**Phe-Ser**

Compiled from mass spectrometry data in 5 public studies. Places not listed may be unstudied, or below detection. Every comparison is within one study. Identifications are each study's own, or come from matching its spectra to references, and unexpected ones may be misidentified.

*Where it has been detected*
- blood serum (Homo sapiens) [2 studies]
- cultured cells (Eggerthella lenta) [1 study]
- cultured cells (Fusobacterium nucleatum) [1 study]
- cecal contents (Mus musculus) [1 study]
- cecal contents (Mus musculus with Eggerthella lenta) [1 study]
- large intestine contents (Mus musculus) [1 study]
- large intestine contents (Mus musculus with Eggerthella lenta) [1 study]
- small intestine contents (Mus musculus) [1 study]
- small intestine contents (Mus musculus with Eggerthella lenta) [1 study]
- cultured cells (Veillonella parvula) [1 study]
- feces (microbial community with Homo sapiens) [1 study]

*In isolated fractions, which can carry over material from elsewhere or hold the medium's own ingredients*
- cultured cells, culture medium (Veillonella parvula) [1 study]

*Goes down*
- spent culture medium of Veillonella parvula grown anaerobically in SK medium | lactate plus nitrate vs nitrate alone | 2× (n=3)
- anaerobic liquid cultures of Eggerthella lenta (cells and medium) | 48 h vs 6 h of growth in CHG-R medium | 1.6× (n=3)
- anaerobic liquid cultures of Eggerthella lenta (cells and medium) | 48 h vs 6 h of growth in Mega-R medium | 1.6× (n=3)